**RpS18 (Small ribosomal subunit protein uS13) in Drosophila melanogaster**

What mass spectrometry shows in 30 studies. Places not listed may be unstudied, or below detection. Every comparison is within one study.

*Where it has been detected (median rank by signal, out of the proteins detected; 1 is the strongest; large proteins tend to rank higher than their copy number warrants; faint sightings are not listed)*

  testis	no. 66 of 5700 (1 study)
  embryo	no. 37 of 1600 (1 study)
  S2R+ cells	no. 150 of 4200 (1 study)
  S2 cells	no. 86 of 1400 (1 study)
  larva	no. 180 of 5100 (2 studies, 180 to 190)
  male accessory gland	no. 110 of 1500 (1 study)
  prepupa	no. 260 of 6900 (1 study)
  S2 cells (Drosophila melanogaster with Cricket paralysis virus)	no. 92 of 750 (2 studies, 91 to 92)
  midgut	no. 150 of 1400 (3 studies, 140 to 240)
  flight muscle	no. 220 of 2200 (1 study)
  head	no. 360 of 4600 (4 studies, 110 to 470)
  trachea	no. 170 of 700 (1 study)
  whole body	no. 400 of 3100 (3 studies, 390 to 600)
  female reproductive tract	no. 330 of 1700 (1 study)
  preblastoderm embryo extract	no. 530 of 2500 (1 study)

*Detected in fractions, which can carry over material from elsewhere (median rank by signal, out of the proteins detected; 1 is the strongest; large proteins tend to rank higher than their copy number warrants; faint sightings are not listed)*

  L2-4 cells, soluble nuclear extract	no. 19 of 3800 (1 study)
  L2-4 cells, cytoplasm	no. 24 of 3300 (1 study)
  embryo, nucleus	no. 31 of 3600 (1 study)
  L2-4 cells, membranes	no. 40 of 3900 (1 study)
  L2-4 cells, final pellet	no. 47 of 3300 (1 study)
  L2-4 cells, chromatin	no. 48 of 3400 (1 study)
  S2 cells, lipid droplets	no. 58 of 4100 (1 study)
  embryo, nuclear matrix	no. 63 of 1300 (1 study)
  Kc167 cells, nucleus	no. 180 of 3600 (1 study)
  brain, mitochondria	no. 300 of 2000 (1 study)

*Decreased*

  P. entomophila infection (16 h) vs uninfected — dissected guts of adult male Drosophila melanogaster — 1.6-fold (n=5)
  P. entomophila infection (16 h) vs uninfected — dissected guts of adult female Drosophila melanogaster — 1.6-fold (n=5)
  lgl mutant vs wild type, at 6 h — intestines of adult Drosophila melanogaster — 2-fold (n=3)

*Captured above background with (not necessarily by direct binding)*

  GFP-Aub pull-down vs GFP alone — anti-GFP pull-downs from 0-2 h Drosophila melanogaster embryos expressing cytoplasmic GFP — 6-fold (n=4)
  GFP-Aub pull-down in oskar mutant embryos vs GFP alone — anti-GFP pull-downs from 0-2 h Drosophila melanogaster embryos expressing cytoplasmic GFP — 8-fold (n=4)
  Golgi Mgat2-TurboID vs cytosolic V5-TurboID labeling — NeutrAvidin pull-downs of biotinylated proteins from fat body of Drosophila melanogaster larvae 6 h after wing imaginal disc ablation — 2.6-fold (n=3)
  ER BirA*G3-ER vs cytosolic V5-TurboID labeling — NeutrAvidin pull-downs of biotinylated proteins from fat body of Drosophila melanogaster larvae 6 h after wing imaginal disc ablation — 3.1-fold (n=3)
  Golgi Mgat2-TurboID vs cytosolic V5-TurboID labeling — NeutrAvidin pull-downs of biotinylated proteins from fat body of Drosophila melanogaster larvae 0 h after wing imaginal disc ablation — 3-fold (n=3)
  ER BirA*G3-ER vs cytosolic V5-TurboID labeling — NeutrAvidin pull-downs of biotinylated proteins from fat body of Drosophila melanogaster larvae 0 h after wing imaginal disc ablation — 4.7-fold (n=3)

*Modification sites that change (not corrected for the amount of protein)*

  K106 SUMOylation (diGly remnant on lysine) (P41094): 6xHis-SUMO-TR pull-down vs wild-type control pull-down — ovaries of adult Drosophila melanogaster, Ni-affinity purified and K-GG enriched — quantified only in His-SUMO (n=3)
  K46 SUMOylation (diGly remnant on lysine) (P41094): 6xHis-SUMO-TR pull-down vs wild-type control pull-down — ovaries of adult Drosophila melanogaster, Ni-affinity purified and K-GG enriched — quantified only in His-SUMO (n=3)
  K94 SUMOylation (diGly remnant on lysine) (P41094): 6xHis-SUMO-TR pull-down vs wild-type control pull-down — ovaries of adult Drosophila melanogaster, Ni-affinity purified and K-GG enriched — quantified only in His-SUMO (n=3)